Streptococcus pneumoniae pcsB Peptidoglycan hydrolase PcsB

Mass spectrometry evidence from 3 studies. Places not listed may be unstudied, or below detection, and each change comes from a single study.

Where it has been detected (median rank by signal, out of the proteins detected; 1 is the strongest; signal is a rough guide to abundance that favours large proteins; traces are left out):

• cultured cells — no. 650 of 1100 (3 studies, 520 to 890)

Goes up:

• in vivo-mimicking metal medium (IVM-CDM) vs standard CDM, in Streptococcus pneumoniae strain BHN100 cultured to exponential phase: 1.6x (n=3)
• in vivo-mimicking metal medium (IVM-CDM) vs standard CDM, in Streptococcus pneumoniae strain BHN418 cultured to exponential phase: 1.6x (n=3)